## Bacteroides thetaiotaomicron BT_1675 (Conserved protein, with a conserved TPR domain) [Q8A750]

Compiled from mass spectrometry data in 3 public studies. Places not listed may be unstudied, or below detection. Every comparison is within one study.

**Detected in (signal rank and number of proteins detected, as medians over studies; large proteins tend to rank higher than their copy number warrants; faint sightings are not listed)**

- cultured cells (Bacteroides thetaiotaomicron with Agathobacter rectalis)	no. 480 of 2000 (1 study)
- cultured cells	no. 980 of 2000 (3 studies, 520 to 1200)

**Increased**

- BT1221 (G6PDH) deletion vs wild type — whole cells of Bacteroides thetaiotaomicron VPI-5482 — 3× (n=6)
- rokA (glucokinase) deletion vs wild type — whole cells of Bacteroides thetaiotaomicron VPI-5482 — 3.5× (n=5)
- rokA deletion in ppGpp0 background vs ppGpp0 alone — whole cells of Bacteroides thetaiotaomicron VPI-5482 — 1.9× (n=6)